**Mus musculus Junctophilin-3 (Jph3) [Q9ET77]**

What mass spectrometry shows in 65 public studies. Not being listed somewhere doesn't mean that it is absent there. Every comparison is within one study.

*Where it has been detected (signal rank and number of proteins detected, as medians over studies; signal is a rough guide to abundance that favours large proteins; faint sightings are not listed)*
* forebrain excitatory neurons — rank 1900 of 4700 (1 study)
* cerebral cortex — rank 2500 of 6700 (6 studies, 2200 to 4000)
* primary neurons — rank 3300 of 9200 (1 study)
* striatum — rank 2800 of 6200 (4 studies, 1700 to 3800)
* brain endothelial cells — rank 2600 of 5500 (1 study)
* prefrontal cortex — rank 2700 of 5600 (4 studies, 1700 to 3200)
* hippocampus — rank 2900 of 5500 (17 studies, middle half 2300 to 3400)
* dentate gyrus — rank 2500 of 3800 (2 studies, 1700 to 3300)
* cerebellum — rank 3600 of 6700 (4 studies, 3200 to 4600)
* retina — rank 3900 of 7700 (1 study)
* brain — rank 3700 of 6700 (17 studies, middle half 2200 to 3900)
* frontal cortex — rank 3400 of 5400 (2 studies, 2800 to 3900)
* thalamus — rank 4400 of 8800 (1 study)
* dorsal root ganglion — rank 4500 of 8800 (2 studies, 4000 to 4900)
* hypothalamus — rank 4200 of 6700 (2 studies, 3800 to 4700)

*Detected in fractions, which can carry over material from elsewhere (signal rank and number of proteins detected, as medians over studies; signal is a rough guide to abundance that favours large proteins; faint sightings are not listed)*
* cerebral cortex, synaptoneurosomes — rank 1800 of 8600 (1 study)

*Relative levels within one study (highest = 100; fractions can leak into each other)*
* brain 100, liver 17, kidney 14
* dorsal spinal cord 100, dorsal root ganglion 45

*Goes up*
* 4 weeks vs 1 week of age, in brain of C57BL/6J mice: 4.2-fold (n=9)
* miR-29a LNA antagomir vs scrambled LNA, group S, in visual cortex of adult mice: 1.9-fold (n=4)

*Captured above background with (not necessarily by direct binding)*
* poly-dG pull-down vs poly-dA pull-down, in biotin-poly-dG (15-mer) pull-downs from brain lysate of 16-week-old C57BL/6J mice vs biotin-poly-dA (15-mer) pull-downs from brain lysate of 16-week-old C57BL/6J mice: 8.6-fold (n=2)
* Advillin-Cre TurboID vs Cre-negative control, both given biotin water, in streptavidin pull-downs from L3-L5 dorsal root ganglia of adult mice fed biotin water: quantified only in TurboID neurons (n=8)

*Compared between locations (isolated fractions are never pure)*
* isolated brain endothelial cells vs full brain tissue, in Mus musculus: 1.7-fold lower (n=4)
* dorsal spinal cord vs dorsal root ganglia, in Mus musculus: 2.2-fold higher (n=6)
* kidney vs brain, in Mus musculus: 7.1-fold lower (n=2)
* liver vs brain, in Mus musculus: 6.1-fold lower (n=2)

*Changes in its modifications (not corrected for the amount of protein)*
* S561 phosphorylation (Q9ET77): pilocarpine-induced status epilepticus vs mock treatment, both 4 h after, diazepam given to both, in hippocampus of adult male C57BL/6N mice: 2-fold lower (n=4)
* S578 phosphorylation (Q9ET77): pilocarpine-induced status epilepticus vs mock treatment, both 24 h after, diazepam given to both, in hippocampus of adult male C57BL/6N mice: 1.4-fold higher (n=4)
* S654 phosphorylation (Q9ET77): TrkC D240A;D242A knock-in vs wild type, in cortex of 4-6 week-old mice: 1.4-fold lower (n=4)
* T162 phosphorylation (Q9ET77): pilocarpine-induced status epilepticus vs mock treatment, both 4 h after, diazepam given to both, in hippocampus of adult male C57BL/6N mice: 1.9-fold lower (n=4)